## Equus caballus HDGF Heparin binding growth factor

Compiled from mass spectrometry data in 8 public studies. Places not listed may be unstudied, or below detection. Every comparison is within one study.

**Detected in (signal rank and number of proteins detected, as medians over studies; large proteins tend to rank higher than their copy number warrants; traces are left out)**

myofibroblasts | no. 140 of 3200 (1 study)
superficial digital flexor tendon | no. 400 of 4600 (1 study)
endometrium | no. 280 of 2000 (1 study)
uterine fluid | no. 160 of 360 (1 study)
deep digital flexor tendon | no. 530 of 3900 (1 study)
common digital extensor tendon | no. 540 of 3800 (1 study)
right atrium | no. 790 of 3900 (2 studies, 380 to 1200)
left ventricle | no. 780 of 3600 (2 studies, 420 to 1100)
articular cartilage | no. 990 of 3000 (1 study)
right ventricle | no. 1300 of 4600 (1 study)
left atrium | no. 1400 of 3100 (3 studies, 430 to 1400)